**Mus musculus Rbm6, RNA binding motif protein 6**

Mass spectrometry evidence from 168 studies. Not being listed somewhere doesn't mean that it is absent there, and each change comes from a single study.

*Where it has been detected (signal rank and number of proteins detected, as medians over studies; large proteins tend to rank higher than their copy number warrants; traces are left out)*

Th17 cells; no. 440 of 6000 (1 study)
induced regulatory T cells; no. 1000 of 3800 (1 study)
posterior presomitic mesoderm; no. 1500 of 7400 (1 study)
spleen B cells; no. 1400 of 5900 (2 studies, 1200 to 1600)
Th2 cells; no. 1600 of 7200 (2 studies, 1600 to 1700)
anterior presomitic mesoderm; no. 1700 of 7500 (1 study)
B cells; no. 1600 of 6000 (3 studies, 780 to 1600)
blood progenitor cells; no. 1900 of 8300 (1 study)
IMG microglial cells; no. 1900 of 7700 (2 studies, 910 to 2800)
somites; no. 1900 of 7500 (1 study)
CD4+ T cells; no. 1800 of 7100 (6 studies, 1100 to 2700)
neocortex; no. 1600 of 5100 (1 study)
naive CD8+ T cells; no. 1500 of 4700 (2 studies, 1200 to 1900)
lymph node T cells; no. 1900 of 7000 (1 study)
retinal progenitor cells; no. 1500 of 4700 (1 study)
MH22a cells; no. 1800 of 6300 (1 study)
CD8+ T cells; no. 1900 of 6800 (7 studies, 1500 to 2200)
T cells; no. 1700 of 5100 (2 studies, 1500 to 1800)
ML-1 cells; no. 2000 of 7000 (1 study)
spermatogonia; no. 1600 of 4600 (1 study)
fibroblasts; no. 2100 of 6400 (2 studies, 2000 to 2100)
microglia; no. 2100 of 6300 (3 studies, 2100 to 2300)
activated B cells; no. 2500 of 7800 (2 studies, 1900 to 3000)
bone marrow inflammatory monocytes; no. 2300 of 6700 (1 study)
kidney medullary cells; no. 1900 of 4200 (1 study)
testis; no. 2500 of 7200 (3 studies, 1300 to 4200)
marginal zone B cells; no. 2000 of 4900 (1 study)
splenic marginal zone B cells; no. 2000 of 4900 (1 study)
head; no. 2300 of 5800 (1 study)
pancreatic epithelial cells; no. 2200 of 5400 (1 study)
Ba/F3 cells; no. 2300 of 5300 (2 studies, 2100 to 2400)
preMegE bone marrow progenitors; no. 2000 of 4200 (1 study)
pancreatic cancer cells; no. 2600 of 7100 (1 study)
spinal cord stem cell cultures; no. 2200 of 4900 (1 study)
forebrain; no. 2800 of 7600 (1 study)
embryonic cerebral cortex; no. 2500 of 6200 (2 studies)
spleen T cells; no. 1900 of 3300 (1 study)
glomeruli; no. 3200 of 9700 (1 study)
embryo; no. 2500 of 5700 (1 study)
Hoxb8 progenitor cells; no. 2300 of 4800 (1 study)
spinal cord neural stem cells; no. 2500 of 5400 (1 study)
cytotoxic T cells; no. 2700 of 6600 (5 studies, 2100 to 2900)
AML cells; no. 2500 of 5600 (1 study)
spleen; no. 3100 of 7900 (4 studies, 1900 to 4200)
hepatoma cells; no. 3200 of 8600 (1 study)
NSC-34 cells; no. 2700 of 6300 (1 study)
podocytes; no. 3000 of 7400 (1 study)
intestinal crypts; no. 2200 of 4100 (1 study)
liver sinusoidal endothelial cells; no. 2800 of 6500 (1 study)
embryonic stem cells; no. 2500 of 5000 (10 studies, middle half 2300 to 3000)
lineage-negative bone marrow cells; no. 2300 of 4000 (1 study)
pluripotent stem cells; no. 3000 of 7000 (1 study)
femur; no. 2800 of 6200 (1 study)
RAW264.7 cells; no. 1900 of 2800 (1 study)
cortical neurons; no. 2900 of 6500 (4 studies, 1300 to 4500)
bone marrow monocytes; no. 2300 of 4100 (1 study)
nucleus pulposus; no. 2400 of 4300 (1 study)
quadriceps muscle; no. 2300 of 4000 (1 study)
preCFU-E bone marrow progenitors; no. 2400 of 4400 (1 study)
BV-2 cells; no. 3100 of 7100 (2 studies, 1300 to 4900)
N9 microglia; no. 3000 of 6300 (1 study)
naive CD4+ T cells; no. 2100 of 3100 (1 study)
kidney; no. 3200 of 7500 (4 studies, 2900 to 5000)
heart; no. 2800 of 5700 (2 studies, 2000 to 3700)
colon; no. 3300 of 7500 (1 study)
hepatocytes; no. 3300 of 7100 (2 studies, 2800 to 3700)
mast cells; no. 3100 of 6600 (1 study)
intestine; no. 3400 of 7600 (3 studies, 2200 to 5400)
primary myoblasts; no. 2800 of 5000 (2 studies, 1900 to 3700)
bone marrow-derived macrophages; no. 3100 of 6300 (2 studies, 2200 to 4100)
small intestine; no. 2900 of 5200 (1 study)
peritoneal exudate cells; no. 2800 of 4700 (1 study)
bEnd.3 cells; no. 3000 of 5600 (1 study)
thymus; no. 3600 of 8000 (1 study)
astrocytes; no. 3200 of 6200 (1 study)
mIMCD-3 cells; no. 2800 of 4700 (1 study)
cortical astrocytes; no. 3400 of 6500 (1 study)
CGR8 cells; no. 3200 of 6000 (1 study)
lung; no. 3500 of 7000 (7 studies, 2700 to 4500)
gastruloids; no. 3000 of 5000 (1 study)
intestinal epithelial cells; no. 3600 of 7300 (1 study)
hematopoietic progenitor cells; no. 3400 of 6600 (1 study)
pancreatic islets; no. 3600 of 7000 (2 studies, 3200 to 4000)
pelvis; no. 3400 of 6100 (1 study)
peritoneal mast cells; no. 3000 of 4700 (1 study)
large intestine; no. 3800 of 7300 (1 study)
C2C12 cells; no. 3800 of 7200 (1 study)
bone marrow; no. 3900 of 7600 (2 studies, 3500 to 4400)
skin fibroblasts; no. 3300 of 5400 (1 study)
lung fibroblasts; no. 3800 of 7100 (1 study)
LLC cells; no. 3400 of 5500 (1 study)
dentate gyrus; no. 3200 of 4700 (1 study)
LM3 cells; no. 3500 of 5800 (1 study)
forearm bone; no. 3700 of 6400 (1 study)
embryonic fibroblasts; no. 3900 of 6800 (7 studies, 1400 to 4800)
liver; no. 3900 of 6600 (11 studies, middle half 3200 to 4500)
brain endothelial cells; no. 4200 of 7200 (1 study)
brain; no. 4300 of 7500 (6 studies, 2400 to 4700)
mini-oocytes; no. 3800 of 6000 (1 study)
primary neurons; no. 4700 of 9200 (1 study)
thalamus; no. 4700 of 8800 (1 study)
cerebellum; no. 4200 of 6900 (1 study)
neural progenitor cells; no. 4000 of 6300 (1 study)
hippocampus; no. 4400 of 7500 (2 studies, 3800 to 5000)
cerebral cortex; no. 4800 of 8600 (1 study)
thoracic aorta; no. 4600 of 7900 (1 study)
kidney tubules; no. 4300 of 6600 (1 study)
peritoneal macrophages; no. 4400 of 6800 (1 study)
gonadal adipose tissue; no. 4300 of 6400 (1 study)
splenic red pulp macrophages; no. 4500 of 6400 (1 study)
stomach; no. 5000 of 7700 (3 studies, 4400 to 5300)
kidney glomerulus; no. 5400 of 8800 (1 study)
MIN6 cells; no. 5300 of 8300 (1 study)

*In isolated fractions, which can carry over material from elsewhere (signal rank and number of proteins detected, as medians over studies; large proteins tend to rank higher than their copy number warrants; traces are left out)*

iKras PDAC cells, RNA-bound proteins (OOPS interface); no. 420 of 2200 (1 study)
brain, nucleus; no. 620 of 3100 (1 study)
embryonic stem cells, chromatin; no. 740 of 3200 (3 studies, 680 to 870)
early differentiated embryonic stem cells, chromatin; no. 860 of 4200 (1 study)
embryonic stem cells, nuclear extract; no. 880 of 3800 (1 study)
liver, nucleus; no. 800 of 2800 (1 study)
J774 macrophages, light membranes; no. 920 of 3100 (1 study)
C2C12 cells, nucleus; no. 1500 of 5800 (1 study)
pluripotent stem cells, chromatin; no. 1600 of 5600 (1 study)
embryonic stem cells, nucleus; no. 1700 of 6700 (1 study)

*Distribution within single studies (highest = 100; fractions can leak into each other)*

microglia 100, BV-2 cells 13, cultured microglia 8

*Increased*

wild-type Citrobacter rodentium infection vs uninfected — intestinal epithelial cells isolated from the colon of mice — 1.4-fold (n=2)

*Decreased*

4 weeks vs 1 week of age — brain of C57BL/6J mice — 1.9-fold (n=9)
day 4 neutrophils vs day 0 progenitors, control cells — neutrophils differentiated from mouse Hoxb8 cells for 4 days vs mouse Hoxb8 cell-derived progenitors, before differentiation — 2.6-fold (n=3)
beta-cell Vps41 knockout vs floxed control — pancreatic islets of female mice — 1.7-fold (n=3)

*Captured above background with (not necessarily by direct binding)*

anti-RBM5 mouse antibody pull-down vs no-antibody control, wild type — brain tissue of wild-type and R6/2 Huntington's disease model mice, co-immunoprecipitation — quantified only in WT RBM5 mouse Ab (n=4)
anti-RBM5 rabbit antibody pull-down vs no-antibody control, wild type — brain tissue of wild-type and R6/2 Huntington's disease model mice, co-immunoprecipitation — quantified only in WT RBM5 rabbit Ab (n=4)
anti-RBM5 mouse antibody pull-down vs no-antibody control, R6/2 model — brain tissue of wild-type and R6/2 Huntington's disease model mice, co-immunoprecipitation — quantified only in HD RBM5 mouse Ab (n=4)
UV cross-linked vs non-cross-linked, wild type — RNA-bound peptides from brain cells of 12-week-old wild-type and R6/2 Huntington's disease model mice — quantified only in WT UV (n=5)
UV cross-linked vs non-cross-linked, R6/2 model — RNA-bound peptides from brain cells of 12-week-old wild-type and R6/2 Huntington's disease model mice — quantified only in HD UV (n=5)
FUS pull-down vs control pull-down — affinity pull-downs from cultured mouse cells — 4.1-fold (n=4)
CLOCK pull-down vs IgG control, ZT7 — chromatin immunoprecipitates from formaldehyde-crosslinked lung of C57BL/6N mice — quantified only in CLOCK ZT7 (n=3)
UV-crosslinked vs non-crosslinked oligo-dT pull-down, hypoxia — oligo-dT pull-downs of mRNA-bound proteins from mouse mIMCD-3 cells — 2.5-fold (n=3)
Flag-EZH2 pull-down vs untagged control — anti-FLAG pull-downs from testis nuclear extracts of adult mice — 4-fold (n=2)

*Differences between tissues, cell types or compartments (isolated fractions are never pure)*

brain capillary fraction vs whole brain lysate — Mus musculus — 3.3-fold higher (n=4)

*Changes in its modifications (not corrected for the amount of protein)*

S1020 phosphorylation (S4R1W5): ruxolitinib and EPO vs EPO alone, wild-type JAK2 — mouse Ba/F3 pro-B cells expressing JAK2 — 1.6-fold higher (n=4)
S316 phosphorylation (S4R1W5): pilocarpine-induced status epilepticus vs mock treatment, both 4 h after, diazepam given to both — hippocampus of adult male C57BL/6N mice — 1.5-fold lower (n=4)
S743 phosphorylation (S4R1W5): pilocarpine-induced status epilepticus vs mock treatment, both 4 h after, diazepam given to both — hippocampus of adult male C57BL/6N mice — 1.7-fold higher (n=4)
S888 phosphorylation (S4R1W5): Ybx1 shRNA knockdown vs non-targeting shRNA — mouse Ba/F3 pro-B cells expressing JAK2 V617F — 1.8-fold lower (n=4)